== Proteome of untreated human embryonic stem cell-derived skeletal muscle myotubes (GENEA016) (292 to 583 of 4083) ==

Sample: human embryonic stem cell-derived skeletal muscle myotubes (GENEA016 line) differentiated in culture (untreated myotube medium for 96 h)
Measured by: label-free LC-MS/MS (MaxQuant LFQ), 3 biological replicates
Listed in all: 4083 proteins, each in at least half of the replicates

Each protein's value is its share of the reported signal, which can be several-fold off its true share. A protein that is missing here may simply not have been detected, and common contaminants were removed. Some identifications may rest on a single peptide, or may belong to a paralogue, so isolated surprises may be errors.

Rank	Gene	Protein name	Share (%)
292	ITGAV	Integrin alpha-V	0.062
293	OLA1	Obg-like ATPase 1	0.062
294	SYNPO2	Synaptopodin-2	0.062
295	ERP29	Endoplasmic reticulum resident protein 29	0.061
296	KIF5B	Kinesin-1 heavy chain	0.061
297	HSPA9	Stress-70 protein, mitochondrial	0.061
298	MTCH2	Mitochondrial carrier homolog 2	0.061
299	RPL9	Large ribosomal subunit protein uL6	0.061
300	TPT1	Translationally-controlled tumor protein	0.06
301	CYCS	Cytochrome c	0.06
302	RTN4	Reticulon-4	0.06
303	MTHFD1	C-1-tetrahydrofolate synthase, cytoplasmic	0.06
304	PPP2R1A	Serine/threonine-protein phosphatase 2A 65 kDa regulatory subunit A alpha isoform	0.06
305	PSMA2	Proteasome subunit alpha type-2	0.06
306	ANPEP	Aminopeptidase N	0.06
307	EIF3F	Eukaryotic translation initiation factor 3 subunit F	0.059
308	EMILIN1	EMILIN-1	0.058
309	H2AZ2/H2AZ1	Histone H2A.V	0.058
310	TRIM72	Tripartite motif-containing protein 72	0.058
311	ACOT9	Acyl-coenzyme A thioesterase 9, mitochondrial	0.058
312	RPS2	Small ribosomal subunit protein uS5	0.058
313	HSD17B4	Peroxisomal multifunctional enzyme type 2	0.058
314	TNNT1	Troponin T, slow skeletal muscle	0.058
315	SEC22B	Vesicle-trafficking protein SEC22b	0.058
316	RPS26/RPS26P11	Small ribosomal subunit protein eS26	0.057
317	SOD2	Superoxide dismutase [Mn], mitochondrial	0.057
318	TNNT2	Troponin T, cardiac muscle	0.057
319	COL6A2	Collagen alpha-2(VI) chain	0.057
320	ACTN4	Alpha-actinin-4	0.057
321	RBM3	RNA-binding protein 3	0.056
322	PSMD1	26S proteasome non-ATPase regulatory subunit 1	0.056
323	NAP1L1	Nucleosome assembly protein 1-like 1	0.056
324	COL1A1	Collagen alpha-1(I) chain	0.056
325	RPL34	Large ribosomal subunit protein eL34	0.056
326	PXDN	Peroxidasin homolog	0.056
327	ACTR3/ACTR3B/ACTR3C	Actin-related protein 3	0.056
328	SLC3A2	Amino acid transporter heavy chain SLC3A2	0.055
329	PFKP	ATP-dependent 6-phosphofructokinase, platelet type	0.055
330	POR	NADPH--cytochrome P450 reductase	0.055
331	NACA/NACA4P	Nascent polypeptide-associated complex subunit alpha, muscle-specific form	0.055
332	DDT/DDTL	D-dopachrome decarboxylase	0.055
333	CAPNS1/CAPNS2	Calpain small subunit 1	0.054
334	IGF2R	Cation-independent mannose-6-phosphate receptor	0.054
335	TCP1	T-complex protein 1 subunit alpha	0.054
336	DLD	Dihydrolipoyl dehydrogenase, mitochondrial	0.054
337	COPG1	Coatomer subunit gamma-1	0.054
338	AP2B1	AP-2 complex subunit beta	0.054
339	IGF2BP3	Insulin-like growth factor 2 mRNA-binding protein 3	0.054
340	ATP1A1/ATP4A	Sodium/potassium-transporting ATPase subunit alpha-1	0.054
341	CD44	CD44 antigen	0.054
342	IPO5	Importin-5	0.053
343	RAP1B/RAP1A/RAP1BL	Ras-related protein Rap-1b	0.053
344	PRDX4	Peroxiredoxin-4	0.053
345	RPS5	Small ribosomal subunit protein uS7	0.053
346	HSPG2	Basement membrane-specific heparan sulfate proteoglycan core protein	0.053
347	PRPF8	Pre-mRNA-processing-splicing factor 8	0.052
348	NONO	Non-POU domain-containing octamer-binding protein	0.052
349	NEB	Nebulin	0.052
350	ATP1B3	Sodium/potassium-transporting ATPase subunit beta-3	0.052
351	RAB11B/RAB11A/RAB25	Ras-related protein Rab-11B	0.052
352	ACO1/PDE2A	Cytoplasmic aconitate hydratase	0.052
353	RUVBL1	RuvB-like 1	0.052
354	H6PD	GDH/6PGL endoplasmic bifunctional protein	0.052
355	UNC45B	Protein unc-45 homolog B	0.051
356	ACTR1A	Alpha-centractin	0.051
357	SEC31A	Protein transport protein Sec31A	0.051
358	FABP3	Fatty acid-binding protein, heart	0.051
359	AP2A2	AP-2 complex subunit alpha-2	0.051
360	SNRPE	Small nuclear ribonucleoprotein E	0.051
361	ILF3	Interleukin enhancer-binding factor 3	0.05
362	MAP1A	Microtubule-associated protein 1A	0.05
363	DPYSL3/DPYS	Dihydropyrimidinase-related protein 3	0.05
364	MYL6B	Myosin light chain 6B	0.05
365	PPP1CA	Serine/threonine-protein phosphatase PP1-alpha catalytic subunit	0.05
366	RTCB	RNA-splicing ligase RtcB homolog	0.05
367	MYL4	Myosin light chain 4	0.05
368	CORO7/PAM16	Coronin-7	0.05
369	BIN1	Myc box-dependent-interacting protein 1	0.05
370	PEBP1	Phosphatidylethanolamine-binding protein 1	0.05
371	CORO1C/CORO6	Coronin-1C	0.049
372	UGDH	UDP-glucose 6-dehydrogenase	0.049
373	ANXA4	Annexin A4	0.049
374	HNRNPAB	Heterogeneous nuclear ribonucleoprotein A/B	0.049
375	GNB2	Guanine nucleotide-binding protein G(I)/G(S)/G(T) subunit beta-2	0.049
376	DECR1	2,4-dienoyl-CoA reductase [(3E)-enoyl-CoA-producing], mitochondrial	0.049
377	FBL/FBLL1	rRNA 2'-O-methyltransferase fibrillarin	0.049
378	HP1BP3	Heterochromatin protein 1-binding protein 3	0.048
379	HSP90AB2P	Putative heat shock protein HSP 90-beta 2	0.048
380	SRSF7	Serine/arginine-rich splicing factor 7	0.048
381	GLB1/GLB1L	Beta-galactosidase	0.048
382	AHCY	Adenosylhomocysteinase	0.048
383	ARF1/ARF3	ADP-ribosylation factor 1	0.048
384	OTUB1	Ubiquitin thioesterase OTUB1	0.048
385	HMGB1/HMGB1P1	High mobility group protein B1	0.048
386	RAB5C	Ras-related protein Rab-5C	0.047
387	P4HA2	Prolyl 4-hydroxylase subunit alpha-2	0.047
388	GNS	N-acetylglucosamine-6-sulfatase	0.047
389	PSMB2	Proteasome subunit beta type-2	0.047
390	VPS29	Vacuolar protein sorting-associated protein 29	0.047
391	SLC25A1	Tricarboxylate transport protein, mitochondrial	0.047
392	HADH	Hydroxyacyl-coenzyme A dehydrogenase, mitochondrial	0.047
393	COL1A2	Collagen alpha-2(I) chain	0.047
394	CAND1	Cullin-associated NEDD8-dissociated protein 1	0.047
395	TALDO1	Transaldolase	0.047
396	H2AC1	Histone H2A type 1-A	0.047
397	PPME1	Protein phosphatase methylesterase 1	0.046
398	VDAC3	Non-selective voltage-gated ion channel VDAC3	0.046
399	SERPINB9/SERPINI2	Serpin B9	0.046
400	ELAVL1	ELAV-like protein 1	0.046
401	SEPTIN9	Septin-9	0.046
402	CTSC	Dipeptidyl peptidase 1	0.046
403	KRT18	Keratin, type I cytoskeletal 18	0.046
404	ALDH7A1	Alpha-aminoadipic semialdehyde dehydrogenase	0.045
405	CKAP4/ZFYVE19	Cytoskeleton-associated protein 4	0.045
406	ILF2	Interleukin enhancer-binding factor 2	0.045
407	XPO1	Exportin-1	0.045
408	PRKCSH	Glucosidase 2 subunit beta	0.044
409	FTL	Ferritin light chain	0.044
410	LAMA1/LAMA2	Laminin subunit alpha-1	0.044
411	UQCRC1	Cytochrome b-c1 complex subunit 1, mitochondrial	0.044
412	BANF1	Barrier-to-autointegration factor	0.044
413	SEPTIN7/SEPTIN14	Septin-7	0.044
414	NSF	Vesicle-fusing ATPase	0.044
415	COLGALT1	Procollagen galactosyltransferase 1	0.044
416	HEXA	Beta-hexosaminidase subunit alpha	0.044
417	AKR1B1/AKR1B15	Aldo-keto reductase family 1 member B1	0.044
418	ARHGAP1	Rho GTPase-activating protein 1	0.044
419	RPS8	Small ribosomal subunit protein eS8	0.043
420	CAP1	Adenylyl cyclase-associated protein 1	0.043
421	TMSB4X	Thymosin beta-4	0.043
422	UGGT1	UDP-glucose:glycoprotein glucosyltransferase 1	0.043
423	HPRT1/PRTFDC1	Hypoxanthine-guanine phosphoribosyltransferase	0.043
424	HUWE1	E3 ubiquitin-protein ligase HUWE1	0.042
425	DLST	Dihydrolipoyllysine-residue succinyltransferase component of 2-oxoglutarate dehydrogenase complex, mitochondrial	0.042
426	IDH1	Isocitrate dehydrogenase [NADP] cytoplasmic	0.042
427	NCL	Nucleolin	0.042
428	RPL5	Large ribosomal subunit protein uL18	0.042
429	SDHA	Succinate dehydrogenase [ubiquinone] flavoprotein subunit, mitochondrial	0.042
430	ST13/ST13P5/ST13P4	Hsc70-interacting protein	0.042
431	IPO7	Importin-7	0.042
432	SLC25A11	Mitochondrial 2-oxoglutarate/malate carrier protein	0.041
433	LAMTOR1	Ragulator complex protein LAMTOR1	0.041
434	SDCBP	Syntenin-1	0.041
435	DHX15	ATP-dependent RNA helicase DHX15	0.041
436	PA2G4	Proliferation-associated protein 2G4	0.041
437	TNPO1	Transportin-1	0.041
438	ANKRD18A/ANKRD18B	Ankyrin repeat domain-containing protein 18A	0.041
439	EIF3B	Eukaryotic translation initiation factor 3 subunit B	0.041
440	FAU	Ubiquitin-like FUBI-ribosomal protein eS30 fusion protein	0.041
441	NPC2	NPC intracellular cholesterol transporter 2	0.041
442	NOP56	Nucleolar protein 56	0.041
443	FKBP10	Peptidyl-prolyl cis-trans isomerase FKBP10	0.041
444	CAMK2D	Calcium/calmodulin-dependent protein kinase type II subunit delta	0.041
445	UBA6	Ubiquitin-like modifier-activating enzyme 6	0.04
446	RAC1	Ras-related C3 botulinum toxin substrate 1	0.04
447	NPC1	NPC intracellular cholesterol transporter 1	0.04
448	UBR4	E3 ubiquitin-protein ligase UBR4	0.04
449	PABPC4	Polyadenylate-binding protein 4	0.04
450	RPL32	Large ribosomal subunit protein eL32	0.04
451	RPL23A	Large ribosomal subunit protein uL23	0.04
452	ACAA2	3-ketoacyl-CoA thiolase, mitochondrial	0.04
453	FSCN1	Fascin	0.039
454	RARS1	Arginine--tRNA ligase, cytoplasmic	0.039
455	NIBAN2	Protein Niban 2	0.039
456	ACADVL	Very long-chain specific acyl-CoA dehydrogenase, mitochondrial	0.039
457	RPS25	Small ribosomal subunit protein eS25	0.038
458	ERAP1	Endoplasmic reticulum aminopeptidase 1	0.038
459	TRIM28	Transcription intermediary factor 1-beta	0.038
460	DDX1	ATP-dependent RNA helicase DDX1	0.038
461	PSMD8	26S proteasome non-ATPase regulatory subunit 8	0.038
462	ANXA11	Annexin A11	0.038
463	RPS6	Small ribosomal subunit protein eS6	0.038
464	RPL23	Large ribosomal subunit protein uL14	0.038
465	LAMP2	Lysosome-associated membrane glycoprotein 2	0.038
466	GPX1	Glutathione peroxidase 1	0.037
467	TXNRD1/TXNRD2	Thioredoxin reductase 1, cytoplasmic	0.037
468	SNRPB/SNRPN	Small nuclear ribonucleoprotein-associated proteins B and B'	0.037
469	PSMA6	Proteasome subunit alpha type-6	0.037
470	EIF3M	Eukaryotic translation initiation factor 3 subunit M	0.037
471	PALLD	Palladin	0.037
472	ISYNA1	Inositol-3-phosphate synthase 1	0.037
473	IMPDH2	Inosine-5'-monophosphate dehydrogenase 2	0.037
474	ARPC2	Actin-related protein 2/3 complex subunit 2	0.037
475	MAP4	Microtubule-associated protein 4	0.037
476	NDUFS2	NADH dehydrogenase [ubiquinone] iron-sulfur protein 2, mitochondrial	0.037
477	LARS1	Leucine--tRNA ligase, cytoplasmic	0.037
478	MYL11	Myosin regulatory light chain 11	0.037
479	GART	Trifunctional purine biosynthetic protein adenosine-3	0.036
480	MYL1	Myosin light chain 1/3, skeletal muscle isoform	0.036
481	PDCD6IP	Programmed cell death 6-interacting protein	0.036
482	AP3B1	AP-3 complex subunit beta-1	0.036
483	CCT7	T-complex protein 1 subunit eta	0.036
484	MSN/RDX	Moesin	0.036
485	CAD	Multifunctional protein CAD	0.036
486	ECHS1	Enoyl-CoA hydratase, mitochondrial	0.036
487	ACP3	Prostatic acid phosphatase	0.036
488	GSPT1	Eukaryotic peptide chain release factor GTP-binding subunit ERF3A	0.035
489	ITGA2	Integrin alpha-2	0.035
490	ATP5MG	ATP synthase F(0) complex subunit g, mitochondrial	0.035
491	PGRMC2	Membrane-associated progesterone receptor component 2	0.035
492	CCT6A	T-complex protein 1 subunit zeta	0.035
493	NNT	NAD(P) transhydrogenase, mitochondrial	0.035
494	PSMB5	Proteasome subunit beta type-5	0.035
495	YARS1	Tyrosine--tRNA ligase, cytoplasmic	0.035
496	PFN2	Profilin-2	0.035
497	RPL35	Large ribosomal subunit protein uL29	0.035
498	RPS11	Small ribosomal subunit protein uS17	0.035
499	MFGE8	Lactadherin	0.035
500	SUCLG1	Succinate--CoA ligase [ADP/GDP-forming] subunit alpha, mitochondrial	0.035
501	NUTF2	Nuclear transport factor 2	0.035
502	CSE1L	Exportin-2	0.035
503	CBR1	Carbonyl reductase [NADPH] 1	0.035
504	PLBD2	Putative phospholipase B-like 2	0.035
505	SNRNP200	U5 small nuclear ribonucleoprotein 200 kDa helicase	0.035
506	ARF4	ADP-ribosylation factor 4	0.035
507	CNN3	Calponin-3	0.035
508	ACTR2	Actin-related protein 2	0.035
509	DCTN1	Dynactin subunit 1	0.034
510	STRAP	Serine-threonine kinase receptor-associated protein	0.034
511	OGDH/OGDHL	2-oxoglutarate dehydrogenase complex component E1	0.034
512	RPL18	Large ribosomal subunit protein eL18	0.034
513	UGP2	UTP--glucose-1-phosphate uridylyltransferase	0.034
514	P3H1	Prolyl 3-hydroxylase 1	0.034
515	MGST3	Glutathione S-transferase 3, mitochondrial	0.034
516	CORO1B	Coronin-1B	0.034
517	ATAD3A/ATAD3B	ATPase family AAA domain-containing protein 3A	0.034
518	APRT	Adenine phosphoribosyltransferase	0.034
519	DARS1	Aspartate--tRNA ligase, cytoplasmic	0.034
520	AARS1	Alanine--tRNA ligase, cytoplasmic	0.034
521	ADK	Adenosine kinase	0.034
522	TNNI1	Troponin I, slow skeletal muscle	0.033
523	PDHA1/PDHA2	Pyruvate dehydrogenase E1 component subunit alpha, somatic form, mitochondrial	0.033
524	QDPR	Dihydropteridine reductase	0.033
525	ATP5ME	ATP synthase F(0) complex subunit e, mitochondrial	0.033
526	CNDP2	Cytosolic non-specific dipeptidase	0.033
527	HDLBP	Vigilin	0.033
528	EIF2AK4	eIF-2-alpha kinase GCN2	0.033
529	CAPZA2	F-actin-capping protein subunit alpha-2	0.033
530	DDX5	Probable ATP-dependent RNA helicase DDX5	0.033
531	HSPA1B/HSPA1A	Heat shock 70 kDa protein 1B	0.033
532	NDUFA9	NADH dehydrogenase [ubiquinone] 1 alpha subcomplex subunit 9, mitochondrial	0.032
533	PSMD13	26S proteasome non-ATPase regulatory subunit 13	0.032
534	ACAT2	Acetyl-CoA acetyltransferase, cytosolic	0.032
535	ADA	Adenosine deaminase	0.032
536	ACO2	Aconitate hydratase, mitochondrial	0.032
537	MARCKS	Myristoylated alanine-rich C-kinase substrate	0.032
538	COL6A3	Collagen alpha-3(VI) chain	0.032
539	DDB1	DNA damage-binding protein 1	0.032
540	SURF4	Surfeit locus protein 4	0.032
541	FARSA	Phenylalanine--tRNA ligase alpha subunit	0.032
542	PHPT1	14 kDa phosphohistidine phosphatase	0.032
543	PSMC3	26S proteasome regulatory subunit 6A	0.031
544	HLA-A/HLA-B/HLA-F	HLA class I histocompatibility antigen, A alpha chain	0.031
545	FAP	Prolyl endopeptidase FAP	0.031
546	EIF4G1/EIF4G3	Eukaryotic translation initiation factor 4 gamma 1	0.031
547	LAMB1	Laminin subunit beta-1	0.031
548	LAMC1/LAMC3	Laminin subunit gamma-1	0.031
549	EEF1B2	Elongation factor 1-beta	0.031
550	ITGA6	Integrin alpha-6	0.031
551	CTSA	Lysosomal protective protein	0.031
552	MAP1B	Microtubule-associated protein 1B	0.031
553	PRKAR1A	cAMP-dependent protein kinase type I-alpha regulatory subunit	0.031
554	NUDC	Nuclear migration protein nudC	0.031
555	CYC1	Cytochrome c1, heme protein, mitochondrial	0.03
556	RALY	RNA-binding protein Raly	0.03
557	SAMM50	Sorting and assembly machinery component 50 homolog	0.03
558	NUP93	Nuclear pore complex protein Nup93	0.03
559	PYGL	Glycogen phosphorylase, liver form	0.03
560	ILK	Scaffold protein ILK	0.03
561	SH3GLB1	Endophilin-B1	0.03
562	SQOR	Sulfide:quinone oxidoreductase, mitochondrial	0.03
563	PON2	Serum paraoxonase/arylesterase 2	0.03
564	UQCRQ	Cytochrome b-c1 complex subunit 8	0.03
565	PRPS1/PRPS1L1	Ribose-phosphate pyrophosphokinase 1	0.03
566	ARMC9	LisH domain-containing protein ARMC9	0.03
567	ATP2A2/ATP2A3	Sarcoplasmic/endoplasmic reticulum calcium ATPase 2	0.03
568	ENO3	Beta-enolase	0.03
569	MYL6	Myosin light polypeptide 6	0.03
570	CYFIP1	Cytoplasmic FMR1-interacting protein 1	0.03
571	SCRN1	Secernin-1	0.029
572	ACSL3	Fatty acid CoA ligase Acsl3	0.029
573	GAA	Lysosomal alpha-glucosidase	0.029
574	PSMC5	26S proteasome regulatory subunit 8	0.029
575	B2M	Beta-2-microglobulin	0.029
576	PSMD3	26S proteasome non-ATPase regulatory subunit 3	0.029
577	VARS1	Valine--tRNA ligase	0.029
578	FKBP4	Peptidyl-prolyl cis-trans isomerase FKBP4	0.029
579	LOXL2	Lysyl oxidase homolog 2	0.029
580	DDX17	Probable ATP-dependent RNA helicase DDX17	0.029
581	SRL	Sarcalumenin	0.029
582	ARPC5	Actin-related protein 2/3 complex subunit 5	0.029
583	CSDE1	Cold shock domain-containing protein E1	0.029